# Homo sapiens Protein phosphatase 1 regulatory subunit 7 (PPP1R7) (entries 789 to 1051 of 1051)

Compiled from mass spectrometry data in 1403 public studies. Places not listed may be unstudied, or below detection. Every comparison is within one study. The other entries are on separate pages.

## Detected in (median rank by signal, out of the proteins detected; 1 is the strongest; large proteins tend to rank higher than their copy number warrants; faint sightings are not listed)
SW48 cells [#2000 of 3400 (1 study)]
UM-UC-3 cells [#2200 of 4100 (2 studies, 1800 to 2700)]
OVCAR-3 cells [#3200 of 8700 (2 studies, 1600 to 4900)]
SU-DIPGXIII cells [#1800 of 2600 (1 study)]
diffuse intrinsic pontine glioma cells [#2000 of 3300 (1 study)]
RERF-LC-KJ cells [#2000 of 3300 (1 study)]
H1975 cells [#1900 of 3000 (1 study)]
olfactory mucosa [#2000 of 3300 (1 study)]
muscle-tendon tissue [#2000 of 3000 (1 study)]
NCI-H838 cells [#2100 of 3100 (1 study)]
SiHa cells (Homo sapiens with Human papillomavirus type 16) [#2300 of 3900 (1 study)]
ECRF24 cells [#2200 of 3300 (1 study)]
placental villi (Homo sapiens with Zika virus) [#2100 of 3200 (1 study)]
1BR3-hTERT cells [#3300 of 7400 (1 study)]
RH36 cells [#2500 of 4300 (1 study)]
U937 cells [#2900 of 5800 (5 studies, 1400 to 3100)]
HK-2 cells (Homo sapiens with Severe acute respiratory syndrome coronavirus 2) [#2600 of 4300 (1 study)]
bladder cancer cell lines [#2700 of 4900 (1 study)]
placental villi [#2200 of 3200 (1 study)]
glioblastoma stem cells [#2300 of 3400 (1 study)]
pheochromocytoma cells [#2500 of 3600 (1 study)]
bile duct [#2900 of 4600 (1 study)]
neuroblastoma cells [#2600 of 3800 (1 study)]
proximal tubular epithelial cells [#3400 of 6400 (1 study)]
HFF cells infected with parasites (Toxoplasma gondii with Homo sapiens) [#2800 of 4000 (1 study)]
HSMM-C3 cells [#2800 of 4100 (1 study)]
OV231 cells [#4000 of 7200 (1 study)]
D283 Med cells [#4700 of 9600 (1 study)]
induced hepatocytes [#3800 of 5900 (1 study)]
N/TERT-1 keratinocytes [#4200 of 6900 (1 study)]
TIG-3 cells [#4300 of 6700 (1 study)]

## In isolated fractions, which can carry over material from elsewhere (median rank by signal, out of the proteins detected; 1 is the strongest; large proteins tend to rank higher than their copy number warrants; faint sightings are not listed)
seminal plasma, extracellular vesicles [#180 of 2200 (1 study)]
salivary pellicle, pellicle [#110 of 450 (1 study)]
fibroblasts, cytosol [#430 of 6100 (1 study)]
LNCaP cells, extracellular vesicles [#370 of 3800 (1 study)]
fibroblasts, cytosol (Homo sapiens with Murine respirovirus) [#460 of 5900 (1 study)]
engineered vascular tissue, ECM-enriched extract (guanidine) [#550 of 7800 (1 study)]
brain, total lysate [#230 of 1100 (1 study)]
MCF7 cells, cytosol [#210 of 810 (1 study)]
LS1034 cells, culture medium [#560 of 5700 (1 study)]
blood, depleted of abundant proteins [#240 of 1100 (1 study)]
engineered vascular tissue, soluble extract [#670 of 8100 (1 study)]
MIA PaCa-2 cells, soluble fraction [#360 of 2000 (1 study)]
iPSC-derived motor neurons, synaptosomes [#470 of 3300 (1 study)]
white matter, extracellular vesicles [#500 of 3500 (1 study)]
SW480 cells, culture medium [#600 of 5100 (1 study)]
PC-3 cells, extracellular vesicles [#520 of 3600 (1 study)]
myotubes, culture medium [#470 of 2500 (1 study)]
angular gyrus, sarkosyl-insoluble fraction [#840 of 7500 (1 study)]
angular gyrus, Sarkosyl-soluble fraction [#620 of 4000 (1 study)]
BEAS-2B cells, cytoplasm [#610 of 3800 (1 study)]
retina, lysis buffer extract [#660 of 4400 (1 study)]
iPSC-derived cardiomyocytes, culture medium [#410 of 1500 (1 study)]
virions (Human betaherpesvirus 5 with Homo sapiens) [#580 of 2800 (1 study)]
aorta, anion exchange late peak [#470 of 1700 (1 study)]
neutrophils, cytosol [#460 of 1500 (1 study)]
cerebral cortex, synaptoneurosomes [#860 of 5400 (1 study)]
MIHA cells, extracellular vesicles [#500 of 1800 (1 study)]
bronchoalveolar lavage fluid, depleted of abundant proteins [#500 of 1700 (1 study)]
brain microvascular endothelial cells, extracellular vesicles [#680 of 2900 (1 study)]
3D bone model, culture medium [#610 of 2300 (1 study)]
HCT116 cells, cytoplasm [#670 of 2700 (1 study)]
iPSC-derived cortical neurons, insoluble fraction [#730 of 3200 (1 study)]
neuroblastoma xenograft, plasma membrane [#860 of 4400 (1 study)]
THP-1 cells, culture medium [#580 of 2000 (1 study)]
brain white matter, myelin [#890 of 4600 (1 study)]
breast adipose tissue, extracellular vesicles [#630 of 2300 (1 study)]
KE-37 cells, centrosomes [#730 of 3000 (1 study)]
iPSC-derived astrocytes, extracellular vesicles [#820 of 3600 (1 study)]
HEK293F cells, cytoplasm [#1000 of 5700 (1 study)]
glioblastoma cells, culture medium [#650 of 2300 (1 study)]
fetal cortex cerebroids, cellular CHAPS-soluble fraction [#720 of 2700 (1 study)]
HEK293 cells, soluble fraction [#910 of 4300 (1 study)]
nasal epithelial cells, mucus [#930 of 4000 (1 study)]
HUVEC, culture medium [#820 of 3100 (1 study)]
pancreatic cancer cell lines, culture medium [#960 of 4100 (1 study)]
HEK293 cells, cytosol [#890 of 3500 (1 study)]
bronchial epithelial cells, mucus [#940 of 4000 (1 study)]
colorectal cancer cell lines, culture medium [#960 of 4100 (1 study)]
MDA-MB-231 cells, cytosol [#1000 of 4200 (1 study)]
fetal cortex cerebroids, soluble ECM fraction [#830 of 2800 (1 study)]
cancer-associated fibroblasts, culture medium [#1000 of 4100 (1 study)]
Jurkat cells, extracellular vesicles [#1000 of 4100 (2 studies, 830 to 1300)]
spinal cord, synaptoneurosomes [#1200 of 5500 (1 study)]
lung cancer cell lines, culture medium [#1100 of 4100 (1 study)]
foreskin fibroblasts, cytoplasm [#1300 of 5900 (1 study)]
HBEC34-KT cells, culture medium [#1300 of 5000 (1 study)]
IMR-90 cells, soluble fraction [#1500 of 7100 (1 study)]
retina, RIPA buffer extract [#1200 of 4600 (1 study)]
K562 cells, NP-40-soluble fraction [#1500 of 5400 (1 study)]
Huh7 cells, cytoplasm [#1600 of 5700 (1 study)]

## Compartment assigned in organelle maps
cytosol (UniProt gives nucleus) [U2OS cells, Flp-In 293 cells, HFFF2 cells, HEK293 cells, SGBS adipocytes, SGBS preadipocytes, THP-1 cells, iNeurons, HaCaT cells, iPSC-CMs, CFBE41o- cells, A549 cells]

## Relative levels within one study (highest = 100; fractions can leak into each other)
SCC61 cells 100, SQ20B cells 43, JSQ-3 cells 22
cortical neurons 100, neural progenitor cells 77, induced pluripotent stem cells 30
foreskin fibroblasts 100, embryoid bodies 42, induced pluripotent stem cells 34
RKO cells 100, HT-29 cells 74, induced pluripotent stem cells 52
foreskin fibroblasts 100, embryoid bodies 60, embryonic stem cells 49
foreskin fibroblasts 100, embryoid bodies 75, embryonic stem cells 53
SD-1 cells 100, MOLM-13 cells 89, MV4-11 cells 83, SET-2 cells 83, down to U-937 cells 21
SK-MEL-1 cells 100, SH-4 cells 94, RPMI-7951 cells 93, G-361 cells 81, down to SK-MEL-3 cells 49
TT cells 100, COR-L24 cells 72, SU.86.86 cells 32, KYSE-270 cells 15
foreskin fibroblasts 100, embryonic stem cells 47, 2102Ep cells 38
Jurkat cells 100, SK-N-AS cells 84, HEK293T cells 52, CAL-33 cells 43
RPE1 cells 100, U2OS cells 82, HEK293T cells 46, HCT116 cells 43
SNU-387 cells 100, HepG2 cells 56, PH5CH hepatocytes 49, Hep3B cells 47, down to HuH-1 cells 32
MCF7 cells 100, Jurkat cells 97, BLM cells 55, LPS141 cells 51, down to SK-MEL-2 cells 28
Panc 10.05 cells 100, SW1990 cells 77, MIA PaCa-2 cells 43, AsPC-1 cells 43, down to PANC-1 cells 27
SNU-387 cells 100, PH5CH-LTm cells 57, PH5CM-LTb1 cells 57, HepG2 cells 56, down to HuH-1 cells 33
astrocytes membranes 100, GIN28 cells membranes 80, GIN8 cells membranes 69, GIN31 cells membranes 47
SK-OV-3 cells 100, KURAMOCHI cells 80, CaOV3 cells 75, JHOC-5 cells 70, down to NIH:OVCAR-3 cells 50
red blood cells 100, reticulocytes 95, bone marrow reticulocytes 39
fractions of neural stem cells: cytosol 100, whole 79, nucleus 25
fractions of MDA-MB-231 cells: large extracellular vesicles 100, small extracellular vesicles 52, motile vesicles 36, blebbisomes 35

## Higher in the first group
4 Gy ionizing radiation vs unirradiated, both PRDX6 knockdown, in human A549 lung carcinoma cells: 1.6-fold (n=3)
24 h after induction vs uninduced, both DMSO vehicle, in chromatin fraction of human BLaER1 cells: 1.5-fold (n=3)
SARS-CoV-2 infection (24 h) vs mock, in human Calu-3 cells: 1.9-fold (n=3)
day 43 vs day 0 of differentiation, in human cerebral organoids derived from stem cells: 1.4-fold (n=4)
day 70 vs day 0 of differentiation, in human cerebral organoids derived from stem cells: 1.7-fold (n=4)
day 120 vs day 0 of differentiation, in human cerebral organoids derived from stem cells: 1.8-fold (n=4)
subarachnoid hemorrhage vs control, in cerebrospinal fluid from human patients: 2.1-fold (n=4)
cortical organoids (IDMA medium) vs undifferentiated iPSCs, in 10-week cortical organoids differentiated from human induced pluripotent stem cells vs human induced pluripotent stem cells (UCLiOO017-A-1 line): 4.5-fold (n=3)
cortical organoids (BrainPhys medium) vs undifferentiated iPSCs, in 10-week cortical organoids differentiated from human induced pluripotent stem cells vs human induced pluripotent stem cells (UCLiOO017-A-1 line): 3.9-fold (n=3)
Torin plus CK2 inhibitor vs Torin alone, in cultured human cells (FamB set): 1.3-fold (n=4)
FBL knockdown vs scrambled control, 96 h, in cultured human cells: 1.3-fold (n=3)
embryoid body differentiation vs undifferentiated stem cells, in embryoid bodies differentiated from human HS980 embryonic stem cells vs human HS980 embryonic stem cells: 1.4-fold (n=3)
V8 protease (24 h) vs vehicle control, in culture medium of human HaCaT keratinocytes: 2.1-fold (n=5)
MG132 vs DMSO in cysteine-free medium, in human HEK293T cells: 1.7-fold (n=4)
day 12 of HC3X differentiation vs day 0 undifferentiated, in human induced pluripotent stem cells undergoing hepatogenic differentiation: 1.9-fold (n=4)
day 20 of HC3X differentiation vs day 0 undifferentiated, in human induced pluripotent stem cells undergoing hepatogenic differentiation: 2-fold (n=4)
HNF4A DNA-binding domain deletion vs wild type, at day 9, in hepatic progenitor cells (day 9 of differentiation) derived from human embryonic stem cells: 2-fold (n=4)
HNF4A DNA-binding domain deletion vs wild type, at day 16, in immature hepatocytes (day 16 of differentiation) derived from human embryonic stem cells: 1.8-fold (n=4)
ionizing radiation-induced senescence vs proliferating cells, in human hTERT RPE-1 retinal pigment epithelial cells: 1.6-fold (n=4)
day 7 vs day 0 of differentiation, in human imBMEP-A immortalized bone marrow erythroid progenitor cells: 1.7-fold (n=8)
Ngn2-induced neurons (18 days) vs hiPSCs, in human hiPSC-derived Ngn2-induced neurons vs human hiPSCs: 2.7-fold (n=2)
day 4 vs day 0 of neuronal differentiation, in H9 human embryonic stem cells differentiating into induced neurons by NGN2 induction: 1.4-fold (n=2)
day 6 vs day 0 of neuronal differentiation, in H9 human embryonic stem cells differentiating into induced neurons by NGN2 induction: 1.5-fold (n=2)
day 8 vs day 0 of neuronal differentiation, in H9 human embryonic stem cells differentiating into induced neurons by NGN2 induction: 1.6-fold (n=2)
day 10 vs day 0 of neuronal differentiation, in H9 human embryonic stem cells differentiating into induced neurons by NGN2 induction: 1.9-fold (n=2)
day 12 vs day 0 of neuronal differentiation, in H9 human embryonic stem cells differentiating into induced neurons by NGN2 induction: 1.7-fold (n=2)
9 days of differentiation vs undifferentiated iPSCs, in human iPSC-derived NGN2-induced glial-free excitatory neurons (igNeurons) differentiated from iPSCs: 2.3-fold (n=3)
day 40 neurons vs undifferentiated iPSCs, in human iPSC-derived NGN2-induced glial-free excitatory neurons (igNeurons) differentiated from iPSCs: 3-fold (n=3)
day 7 of neuronal induction vs undifferentiated iPSCs, in human iPSC-derived cells carrying doxycycline-inducible NGN2, cultured feeder-free: 2.8-fold (n=3)
day 14 of neuronal induction vs undifferentiated iPSCs, in human iPSC-derived cells carrying doxycycline-inducible NGN2, cultured feeder-free: 2.5-fold (n=3)
day 60 vs day 5 of maturation, wild type, in human iPSC-derived cardiomyocytes: 2.4-fold (n=3)
day 17 of differentiation vs day 0, in human induced pluripotent stem cells differentiated into keratinocytes in culture: 2.1-fold (n=5)
day 7 of neuronal differentiation vs undifferentiated iPSCs, in human KOLF2.1J iPSCs differentiated into neurons in culture: 1.5-fold (n=5)
day 10 of neuronal differentiation vs undifferentiated iPSCs, in human KOLF2.1J iPSCs differentiated into neurons in culture: 2.6-fold (n=5)
day 14 of neuronal differentiation vs undifferentiated iPSCs, in human KOLF2.1J iPSCs differentiated into neurons in culture: 3-fold (n=5)
day 21 of neuronal differentiation vs undifferentiated iPSCs, in human KOLF2.1J iPSCs differentiated into neurons in culture: 3.1-fold (n=5)
day 28 of neuronal differentiation vs undifferentiated iPSCs, in human KOLF2.1J iPSCs differentiated into neurons in culture: 3.3-fold (n=5)
activation for 6 h vs unstimulated, in human Jurkat T cells: 1.7-fold (n=3)
ATP6V1E1 knockdown vs non-targeting control, in lysosomes isolated by Lyso-IP from human K562 CRISPRi cells (total lysosomal extract): 1.6-fold (n=3)
differentiation day 4 (96 h) vs proliferating myoblasts (day -1), in immortalized human KM155C25 skeletal muscle satellite cells: 1.3-fold (n=3)
day 15 of differentiation vs day 0, wild type, in human LUHMES cells differentiated towards neurons in culture: 2-fold (n=3)
TGF-β1 (10 days) vs untreated, in human MCF10A cells: 1.3-fold (n=2)
long-term estrogen-deprived (LTED) vs parental, both serum-starved and unstimulated, in human MCF7 breast cancer cells: 1.7-fold (n=3)
long-term estrogen-deprived (LTED) cells in their own estrogen-free medium vs parental cells in normal medium, in human MCF7 breast cancer cells: 1.7-fold (n=3)
long-term estrogen deprivation vs parental regular medium, in human MCF7 breast cancer cells: 1.7-fold (n=3)
palbociclib (7 days) vs DMSO, in serum-containing medium, in human MDA-MB-231 breast cancer cells: 1.9-fold (n=2)
palbociclib (7 days) vs DMSO, serum-free medium for the last 24 h, in human MDA-MB-231 breast cancer cells: 1.9-fold (n=3)
palbociclib (7 days) vs DMSO, in serum-free culture medium of human MDA-MB-231 breast cancer cells: 1.4-fold (n=3)
radioresistant vs parental (radiosensitive), in human MDA-MB-231 triple-negative breast cancer cells: 2-fold (n=3)
Plasmax vs DMEM culture medium, in human MDA-MB-231BR breast cancer cells: quantified only in Plasmax (n=3)
day 10 vs day 1 of differentiation, without IGF1, in primary human myotubes differentiated in culture from skeletal muscle myoblasts in serum-free medium: 1.5-fold (n=4)
day 10 vs day 1 of differentiation, with IGF1, in primary human myotubes differentiated in culture from skeletal muscle myoblasts in serum-free medium: 1.9-fold (n=4)
neural progenitor cells vs pluripotent stem cells, in neural progenitor cells differentiated from human induced pluripotent stem cells vs human induced pluripotent stem cells: 2.5-fold (n=6)
day 21 neural stem cells vs day 0 iPSCs, in 3D neural stem cell spheroids derived from human SBAD2 iPSCs by neural induction vs human SBAD2 induced pluripotent stem cells: 2.1-fold (n=5)
5 uM brequinar (7 days) vs DMSO, in human PaTu-8902 pancreatic cancer cells: 1.4-fold (n=3)
STAU1 knockdown vs control, in human RD embryonal rhabdomyosarcoma cells: 2-fold (n=3)
day 8 vs day 0 of neuronal induction, 2D culture, in human ReNcell neural stem cells differentiated into neurons: 1.4-fold (n=2)
day 18 vs day 0 of neuronal induction, 2D culture, in human ReNcell neural stem cells differentiated into neurons: 1.7-fold (n=2)
SW620 vs SW480 cells, in human SW620 colorectal adenocarcinoma cells vs human SW480 colorectal adenocarcinoma cells: 1.4-fold (n=3)
early-onset Alzheimer's disease vs age-matched cognitively unimpaired younger controls, in post-mortem middle temporal lobe grey matter from human donors: 1.7-fold (n=11)
reconditioning with whole blood vs decellularized, in tissue-engineered human veins: 1.5-fold (n=15)

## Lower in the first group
TYW2 knockout vs wild type, in human A375 melanoma cells: 2-fold (n=6)
PRDX6 knockdown vs control siRNA, in human A549 lung carcinoma cells: 1.7-fold (n=3)
term vs second trimester gestation, in extracellular vesicles isolated from human amniotic fluid: 2-fold (n=6)
EBV infection (2 days) vs uninfected, in primary B cells isolated from human peripheral blood and cultured: 1.4-fold (n=3)
EBV infection (4 days) vs uninfected, in primary B cells isolated from human peripheral blood and cultured: 1.5-fold (n=3)
adipogenic differentiation (14 days) vs undifferentiated, in human bone marrow-derived mesenchymal stromal cells expanded in culture: 2.5-fold (n=5)
bone marrow (immature) reticulocytes vs circulating reticulocytes, in human bone marrow reticulocytes vs human circulating reticulocytes isolated from peripheral blood: 2.4-fold (n=4)
development group (neonates and infants) vs children and adults, in brain microvessels isolated from post-mortem human cortex: 2.7-fold (n=10)
30 days of differentiation vs undifferentiated stem cells, in human neocortex-derived neuroepithelial stem cell cultures: 2.2-fold (n=3)
60 days of differentiation vs undifferentiated stem cells, in human neocortex-derived neuroepithelial stem cell cultures: 2.2-fold (n=3)
120 days of differentiation vs undifferentiated stem cells, in human neocortex-derived neuroepithelial stem cell cultures: 1.9-fold (n=2)
Barrett's esophagus vs normal esophagus, in esophageal biopsies from humans: 2.1-fold (n=5)
eosinophilic esophagitis vs healthy control, in esophageal epithelial biopsies from adults: 1.9-fold (n=10)
cPDS vs untreated, in human HEK293T cells: 1.6-fold (n=5)
HCMV infection (72 h) vs mock, in wild-type cells, in human HFF-1 foreskin fibroblasts: 1.5-fold (n=4)
narciclasine (24 h) vs DMSO, in human HMC3 microglial cells: 1.6-fold (n=3)
Torin2 (24 h) vs DMSO, in human HMC3 microglial cells: 1.8-fold (n=3)
PHLDA1 silencing vs control shRNA, in human IMR-32 neuroblastoma cells stably transduced with shRNA lentivirus: 1.7-fold (n=5)
DMAG-17 (3 days) vs untreated, in proliferative early-passage human IMR90 lung fibroblasts: 1.6-fold (n=3)
iPSC 201B7 vs parental dermal fibroblasts, in human induced pluripotent stem cells 201B7 vs human dermal fibroblasts HDF1388 in culture: 2.7-fold (n=3)
day 5 vs day 3 of doxycycline-induced NGN3 differentiation, in human NGN3-inducible iPSC-derived neurons (NGN3m line) differentiated in culture: 1.5-fold (n=3)
day 7 of differentiation vs day 0 iPSCs, in human Ff-I01 iPSCs differentiated into hepatocyte-like cells in 2D culture: 1.7-fold (n=3)
day 9 of differentiation vs day 0 iPSCs, in human Ff-I01 iPSCs differentiated into hepatocyte-like cells in 2D culture: 1.4-fold (n=3)
day 11 of differentiation vs day 0 iPSCs, in human Ff-I01 iPSCs differentiated into hepatocyte-like cells in 2D culture: 1.6-fold (n=3)
day 13 of differentiation vs day 0 iPSCs, in human Ff-I01 iPSCs differentiated into hepatocyte-like cells in 2D culture: 1.6-fold (n=3)
day 17 of differentiation vs day 0 iPSCs, in human Ff-I01 iPSCs differentiated into hepatocyte-like cells in 2D culture: 2.3-fold (n=2)
hepatocellular carcinoma tumor vs adjacent non-tumorous liver, in immune cell-depleted cell pellets (tumor, hepatocyte and stromal cells) from liver tissue of patients with hepatocellular carcinoma: 1.7-fold (n=29)
LNCaP prostate cancer cells vs benign RWPE-1 cells, both in MEM, in human LNCaP prostate cancer cells vs human RWPE-1 benign prostate epithelial cells: 1.9-fold (n=3)
MDA-MB-231 triple-negative breast cancer cells vs non-tumorigenic MCF-10A cells, in human MDA-MB-231 breast cancer cells vs human MCF-10A breast epithelial cells: 1.9-fold (n=9)
CAF-induced MDSC vs immature dendritic cells, in monocyte-derived myeloid cells from healthy human blood donors: 1.8-fold (n=3)
PC3 prostate cancer cells vs benign RWPE-1 cells, both in MEM, in human PC3 prostate cancer cells vs human RWPE-1 benign prostate epithelial cells: 3-fold (n=3)
prostate cancer (all five grades pooled) vs benign prostatic hyperplasia, in prostate tissue from men after radical prostatectomy: 1.7-fold (n=5)
retinoic acid in 10% FBS for 6 days vs undifferentiated, in human SH-SY5Y neuroblastoma cells: 1.6-fold (n=3)
500 nM decitabine vs untreated, in human SKOV3-IP1 ovarian cancer cells: 2-fold (n=3)
Semliki Forest virus infection vs mock, in human THP-1 cells: 2-fold (n=4)

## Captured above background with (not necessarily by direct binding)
anti-PP1 pull-down vs control IgG, mock-infected, 96 h, in co-immunoprecipitates from human foreskin fibroblasts (HFF): quantified only in PP1 mock 96 h (n=3)
PP1alpha pull-down vs GFP alone, in Strep-Tactin pull-downs from human HEK293 Flp-In T-REx cells stably expressing Strep-HA tagged bait proteins: 3500-fold (n=3)
hydroxylamine-treated (S-palmitoylated protein enrichment) vs no hydroxylamine control, in acyl-biotin exchange streptavidin pull-downs from human HEK293 cells: quantified only in hydroxylamine (n=4)
FLAG-SCRIB pull-down vs control pull-down, in anti-FLAG pull-downs from human HEK293T cells: quantified only in SCRIB bait (n=9)
PSMA4-BirA* pull-down vs BirA* alone, in streptavidin pull-downs from human HEK293T (Flp-In T-REx 293) cells with tetracycline-induced expression of the biotin ligase BirA*, grown with biotin: 3.6-fold (n=4)
PSMC2-BirA* pull-down vs BirA* alone, in streptavidin pull-downs from human HEK293T (Flp-In T-REx 293) cells with tetracycline-induced expression of the biotin ligase BirA*, grown with biotin: 4-fold (n=4)
GFP-PP1-NIPP1 pull-down vs GFP alone, in anti-GFP pull-downs from human HEK293T cells: quantified only in GFP-PP1-NIPP1 (n=3)
PPP1CB-ALK pull-down vs empty vector pull-down, in affinity purifications from immortalized normal human astrocytes: 9.5-fold (n=3)
TLR7 probe vs IgG control, in streptavidin pull-downs of cell-surface proximity-labelled human MEL562 melanoma cells: 5.5-fold (n=3)

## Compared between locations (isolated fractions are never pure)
embryonal carcinoma cells vs foreskin fibroblasts, in Homo sapiens: 2.2-fold lower (n=3)
anion exchange early peak vs protein extract, in guanidine-HCl extracts of thoracic aortic aneurysm tissue from patients: 3.8-fold higher (n=3)
anion exchange late peak vs protein extract, in guanidine-HCl extracts of thoracic aortic aneurysm tissue from patients: 5-fold higher (n=4)
density fraction 4 (endo-lysosomal-enriched EVs) vs fraction 1 (plasma membrane-enriched EVs), in extracellular vesicles isolated by density gradient from postmortem brain tissue of individuals with Alzheimer's disease: 1.9-fold lower (n=8)
density fraction 8 vs fraction 1, in extracellular vesicles isolated by density gradient from postmortem brain tissue of individuals with Alzheimer's disease: 3.1-fold lower (n=5)
milk fat globule membrane fraction vs intact milk fat globules, in washed milk fat globules from human breast milk: 2.4-fold lower (n=12)
nucleus vs cytosol, resting cells, in Homo sapiens CD4+ T cells: 4.6-fold lower (n=3)
membrane/organelle fraction vs cytosol, resting cells, in Homo sapiens CD4+ T cells: 3.3-fold lower (n=3)
cultured fibroblasts vs cultured keratinocytes, in Homo sapiens: 2.4-fold higher (n=5)
supermeres vs extracellular vesicle pellet, 3D culture, in conditioned medium of human DiFi colorectal cancer cells: 3.9-fold higher (n=3)
embryonic stem cells vs foreskin fibroblasts, in Homo sapiens: 1.9-fold lower (n=3)
FOXJ1-positive vs FOXJ1-negative epithelium, in laser-microdissected epithelial cells from human fallopian tube lesions and high-grade serous carcinoma: 1.9-fold lower (n=25)
fibroblasts vs iPSCs, in Homo sapiens: 2.9-fold higher (n=3)
foreskin fibroblasts vs H9 embryonic stem cells, in Homo sapiens: 2-fold higher (n=3)
foreskin fibroblasts vs HS980 embryonic stem cells, in Homo sapiens: 1.9-fold higher (n=3)
nuclear vs cytoplasmic fraction, mock-infected, in Homo sapiens foreskin fibroblasts: 8.8-fold lower (n=3)
nuclear fraction vs cytoplasmic fraction, in Homo sapiens HEK293F cells: 8-fold lower (n=4)
microsomes vs cell lysate, in human HEK293T cells expressing cleavable epitope-tagged REEP5: 1.7-fold lower (n=3)
microsomes vs cell lysate, in human HEK293T cells expressing cleavable epitope-tagged SEC61b: 1.5-fold lower (n=3)
HLE cells vs PH5CH hepatocytes, in Homo sapiens: 1.5-fold lower (n=3)
HT-29 cells vs iPSCs, in Homo sapiens: 1.4-fold higher (n=3)
HUVECs vs iPSCs, in Homo sapiens: 2-fold higher (n=3)
KURAMOCHI vs NIHOVCAR3 cells, in Homo sapiens: 1.6-fold higher (n=6)
nucleus vs whole cell input, in human neural stem cells: 2.7-fold lower (n=4)
nucleus vs cytosol, in human neural stem cells: 3.7-fold lower (n=4)
RKO cells vs iPSCs, in Homo sapiens: 1.9-fold higher (n=3)
extruded nanovesicles vs whole cell lysate, in Homo sapiens trophectoderm stem cells: 2.2-fold lower (n=5)

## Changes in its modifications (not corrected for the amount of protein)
S12 phosphorylation (Q15435): 10% serum (10 min) vs untreated, in human cardiac myocytes (HCM) in culture: 1.7-fold higher (n=4)
S12 phosphorylation (Q15435): monkeypox virus infection (12 h) vs mock, in human foreskin fibroblast HFF-1 cells: 3.7-fold higher (n=5)
S12 phosphorylation (Q15435): monkeypox virus infection (24 h) vs mock, in human foreskin fibroblast HFF-1 cells: 15-fold higher (n=5)
S12 phosphorylation (Q15435): PIM3 overexpression vs control, in human liver cancer cells: 1.8-fold higher (n=3)
S12 phosphorylation (Q15435): ARS-1620 (24 h) vs DMSO, in human MIA PaCa-2 pancreatic cancer cells grown in 3D ultra-low adherence culture: 2.5-fold higher (n=3)
S12 phosphorylation (Q15435): vvDD-IL2 vaccinia virus infection vs mock, in human PANC-1 pancreatic carcinoma cells: 1.7-fold higher (n=4)
S24 phosphorylation (Q15435): HBSS starvation (1 h) vs fed DMEM, in human A549 cells: 2.1-fold higher (n=6)
S24 phosphorylation (Q15435): activation for 15 min vs unstimulated, in human Jurkat T cells: 1.6-fold lower (n=3)
S24 phosphorylation (Q15435): 4 days vs 0 min of differentiation, in human pluripotent stem cells differentiating into cerebral organoids: 1.6-fold higher (n=4)
S24 phosphorylation (Q15435): 8 days vs 0 min of differentiation, in human pluripotent stem cells differentiating into cerebral organoids: 1.7-fold higher (n=4)
S24 phosphorylation (Q15435): MRTX1257 (72 h) vs DMSO, in human SW837 colorectal cancer cells: 2.3-fold higher (n=4)
S27 phosphorylation (Q15435): CRP-XL (10 µg/ml, 5 min) vs resting, in washed blood platelets from healthy adult volunteers: 1.4-fold lower (n=5)
S27 phosphorylation (Q15435): 4 days vs 0 min of differentiation, in human pluripotent stem cells differentiating into cerebral organoids: 1.4-fold higher (n=4)
S27 phosphorylation (Q15435): 8 days vs 0 min of differentiation, in human pluripotent stem cells differentiating into cerebral organoids: 1.8-fold higher (n=4)
S27 phosphorylation (Q15435): MRTX1257 (24 h) vs DMSO, in human SW837 colorectal cancer cells: 1.3-fold higher (n=4)
S27 phosphorylation (Q15435): MRTX1257 (72 h) vs DMSO, in human SW837 colorectal cancer cells: 1.5-fold higher (n=4)
S322 phosphorylation (Q15435): 10% serum (10 min) vs untreated, in human ML-1 cells: 6.4-fold lower (n=4)
S37 phosphorylation (Q15435): LB-100 (4 µM, 12 h) vs untreated, in human SW-480 colorectal adenocarcinoma cells: 2.2-fold higher (n=4)